== Escherichia coli ssuD Alkanesulfonate monooxygenase ==

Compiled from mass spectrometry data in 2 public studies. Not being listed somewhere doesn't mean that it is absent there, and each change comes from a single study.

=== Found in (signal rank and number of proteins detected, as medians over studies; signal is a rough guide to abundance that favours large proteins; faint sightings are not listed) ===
biofilm: no. 1700 of 2500 (1 study)

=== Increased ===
biofilms of Escherichia coli strain Ec775 | TMN vs water control | 2.4x (n=4)

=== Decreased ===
uropathogenic Escherichia coli CFT073 cells grown in MOPS glucose minimal medium | aerobic vs anaerobic growth, wild type | 6.2x (n=3)